## sod1 (Superoxide dismutase [Cu-Zn]) in Schizosaccharomyces pombe [P28758]

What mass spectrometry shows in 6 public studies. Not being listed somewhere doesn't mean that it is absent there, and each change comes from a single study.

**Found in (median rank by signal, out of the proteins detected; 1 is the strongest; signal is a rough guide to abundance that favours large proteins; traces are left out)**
cultured cells | no. 360 of 1800 (4 studies, 120 to 1200)

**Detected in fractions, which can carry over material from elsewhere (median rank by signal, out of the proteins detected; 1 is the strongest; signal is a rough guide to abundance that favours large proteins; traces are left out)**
cultured cells, culture medium | no. 21 of 2800 (1 study)

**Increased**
phosphate-free medium for 24 h vs before starvation [Schizosaccharomyces pombe whole-cell lysates]: 1.4x

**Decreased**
phosphate starvation for 12 h vs phosphate-replete medium [culture medium of Schizosaccharomyces pombe cells grown in defined synthetic medium for 12 h]: 1.7x (n=3)